# LOC_Os11g35400 Long-chain-fatty-acid--CoA ligase, Oryza sativa

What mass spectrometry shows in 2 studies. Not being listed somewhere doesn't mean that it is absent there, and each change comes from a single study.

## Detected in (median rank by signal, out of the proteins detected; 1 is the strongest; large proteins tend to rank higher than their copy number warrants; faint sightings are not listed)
shoot (Oryza sativa with Rhizoctonia solani)  no. 2500 of 4300 (1 study)
shoot  no. 2500 of 4300 (1 study)

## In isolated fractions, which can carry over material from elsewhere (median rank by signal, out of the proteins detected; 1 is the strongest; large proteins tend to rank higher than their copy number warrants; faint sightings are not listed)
leaf sheath, plasma membrane  no. 210 of 1900 (1 study)